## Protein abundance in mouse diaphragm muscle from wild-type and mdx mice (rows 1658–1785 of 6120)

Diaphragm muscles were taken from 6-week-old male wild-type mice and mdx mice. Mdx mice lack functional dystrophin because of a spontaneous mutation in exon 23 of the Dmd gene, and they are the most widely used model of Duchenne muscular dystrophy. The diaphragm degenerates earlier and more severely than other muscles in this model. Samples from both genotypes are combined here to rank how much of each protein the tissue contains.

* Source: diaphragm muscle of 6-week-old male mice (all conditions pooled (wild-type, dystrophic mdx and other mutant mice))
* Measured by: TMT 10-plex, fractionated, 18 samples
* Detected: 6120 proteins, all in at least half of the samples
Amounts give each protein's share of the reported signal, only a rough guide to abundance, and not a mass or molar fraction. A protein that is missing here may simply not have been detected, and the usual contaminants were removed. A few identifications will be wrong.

* Mta2 [Q9R190]  0.011%
* Rras [P10833]  0.011%
* Pals2 [Q9JLB0]  0.011%
* Nt5c2 [Q3V1L4]  0.011%
* CEFIP [D3Z1D3]  0.011%
* Rpl35a [O55142]  0.011%
* Stag1 [Q9D3E6]  0.011%
* Pfkfb1 [P70266]  0.011%
* Hgs [Q99LI8]  0.011%
* Baz1b [Q9Z277]  0.011%
* Luc7l3 [Q5SUF2]  0.011%
* S100a13 [P97352]  0.011%
* Mmrn2 [A6H6E2]  0.011%
* Drg1 [P32233]  0.011%
* Klkb1 [P26262]  0.011%
* Ogfr [Q99PG2]  0.011%
* Col1a2 [Q01149]  0.011%
* Rpl18a [P62717]  0.011%
* Rwdd1 [Q9CQK7]  0.011%
* Snx1 [Q9WV80]  0.011%
* Pcnp [Q6P8I4]  0.011%
* Tuba8 [Q9JJZ2]  0.011%
* Tbrg4 [Q91YM4]  0.011%
* Trip12 [G5E870]  0.011%
* Rps21 [Q9CQR2]  0.011%
* Plin2 [P43883]  0.011%
* Sparc [P07214]  0.011%
* Eif3f [Q9DCH4]  0.011%
* Lpin1 [Q91ZP3]  0.011%
* Mrps15 [Q9DC71]  0.011%
* Ppt1 [O88531]  0.011%
* Atp13a1 [Q9EPE9]  0.011%
* Pdap1 [Q3UHX2]  0.011%
* D2hgdh [Q8CIM3]  0.011%
* Vps4b [P46467]  0.011%
* Metap1 [Q8BP48]  0.011%
* Prkacb [P68181]  0.011%
* Mrpl11 [Q9CQF0]  0.011%
* Coro1b [Q9WUM3]  0.011%
* Mrpl45 [Q9D0Q7]  0.011%
* Rigi [Q6Q899]  0.011%
* Triobp [Q99KW3]  0.011%
* Kank2 [Q8BX02]  0.011%
* Uba3 [Q8C878]  0.011%
* Atox1 [O08997]  0.011%
* Dbn1 [Q9QXS6]  0.011%
* Acad11 [Q80XL6]  0.011%
* Arl3 [Q9WUL7]  0.011%
* H2-K1 [P01901]  0.011%
* Gbp3 [Q61107]  0.011%
* Ptpn23 [Q6PB44]  0.011%
* Fbln2 [P37889]  0.011%
* Ugdh [O70475]  0.011%
* Aoc3 [O70423]  0.011%
* Gsr [P47791]  0.011%
* Fmo2 [Q8K2I3]  0.011%
* Tom1 [O88746]  0.011%
* Ap1b1 [O35643]  0.011%
* Rpl34 [Q9D1R9]  0.011%
* Hspa2 [P17156]  0.011%
* Tm9sf2 [P58021]  0.011%
* Bpgm [P15327]  0.011%
* U2af2 [P26369]  0.011%
* Arhgap1 [Q5FWK3]  0.011%
* Nck1 [Q99M51]  0.011%
* Trak1 [Q6PD31]  0.011%
* Stub1 [Q9WUD1]  0.011%
* Polr2b [Q8CFI7]  0.011%
* Agrn [A2ASQ1]  0.011%
* Man2a1 [P27046]  0.011%
* Lpp [Q8BFW7]  0.011%
* Tmem143 [Q8VD26]  0.011%
* Cnp [P16330]  0.011%
* H2-Q10 [P01898]  0.011%
* Rab3gap2 [Q8BMG7]  0.011%
* Rps16 [P14131]  0.011%
* Vasp [P70460]  0.011%
* Tars2 [Q3UQ84]  0.011%
* Appl1 [Q8K3H0]  0.011%
* Arpc3 [Q9JM76]  0.011%
* Hprt1 [P00493]  0.011%
* Eif3m [Q99JX4]  0.011%
* Birc6 [O88738]  0.011%
* Mesd [Q9ERE7]  0.011%
* Slc2a4 [P14142]  0.011%
* Sub1 [P11031]  0.011%
* Arfgap2 [Q99K28]  0.011%
* Ddx6 [P54823]  0.011%
* Sod3 [O09164]  0.011%
* Tomm40 [Q9QYA2]  0.011%
* Fsd2 [Q8BZ52]  0.011%
* Esyt2 [Q3TZZ7]  0.011%
* Bub3 [Q9WVA3]  0.011%
* Psma2 [P49722]  0.011%
* Tmem43 [Q9DBS1]  0.011%
* Glrx5 [Q80Y14]  0.011%
* Rrm1 [P07742]  0.011%
* Pycard [Q9EPB4]  0.011%
* Psmd9 [Q9CR00]  0.011%
* Cad [B2RQC6]  0.011%
* Ppp1r9b [Q6R891]  0.011%
* Nup98 [Q6PFD9]  0.011%
* Sntb2 [Q61235]  0.011%
* Auh [Q9JLZ3]  0.011%
* Tmx3 [Q8BXZ1]  0.011%
* Rab21 [P35282]  0.011%
* Mrpl22 [Q8BU88]  0.011%
* Rab5a [Q9CQD1]  0.011%
* Tmem38a [Q3TMP8]  0.011%
* Dcaf8 [Q8N7N5]  0.011%
* Camk2d [Q6PHZ2]  0.011%
* Uap1l1 [Q3TW96]  0.011%
* Nudt21 [Q9CQF3]  0.011%
* Phldb1 [Q6PDH0]  0.011%
* Cpox [P36552]  0.011%
* Exoc5 [Q3TPX4]  0.011%
* Tst [P52196]  0.011%
* Abcb1a [P21447]  0.011%
* Alox15 [P39654]  0.011%
* Fars2 [Q99M01]  0.011%
* Ccdc124 [Q9D8X2]  0.011%
* Aldh1l2 [Q8K009]  0.01%
* Mob4 [Q6PEB6]  0.01%
* Exoc2 [Q9D4H1]  0.01%
* Cd163 [Q2VLH6]  0.01%
* Tmem109 [Q3UBX0]  0.01%
* Ciapin1 [Q8WTY4]  0.01%
* Serpina1c [Q00896]  0.01%